**TCTP domain-containing protein (VIT_05s0020g01170) in Vitis vinifera [A5BM68]**

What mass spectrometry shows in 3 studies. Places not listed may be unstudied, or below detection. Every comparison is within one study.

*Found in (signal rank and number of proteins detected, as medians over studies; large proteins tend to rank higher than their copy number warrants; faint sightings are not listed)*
- leaf petiole: rank 170 of 3900 (1 study)
- leaf petiole (Vitis vinifera with Grapevine red blotch virus): rank 180 of 4000 (1 study)
- berry skin (Vitis vinifera with Vitis berlandieri with Vitis riparia): rank 110 of 1000 (1 study)
- berry skin: rank 120 of 1000 (1 study)
- berry mesocarp: rank 170 of 1400 (1 study)
- berry skin (Vitis vinifera with Vitis labrusca): rank 130 of 820 (1 study)
- leaf: rank 420 of 2900 (1 study)
- leaf (Vitis vinifera with Grapevine red blotch virus): rank 440 of 3000 (1 study)
- young leaf (Vitis vinifera with Grapevine red blotch virus): rank 520 of 2400 (1 study)
- young leaf: rank 520 of 2400 (1 study)

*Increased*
- post-veraison vs pre-veraison, in berry mesocarp of Niagara Rosada grapevine: 1.6-fold (n=3)
- post-veraison vs veraison, in berry mesocarp of Niagara Rosada grapevine: 1.9-fold (n=3)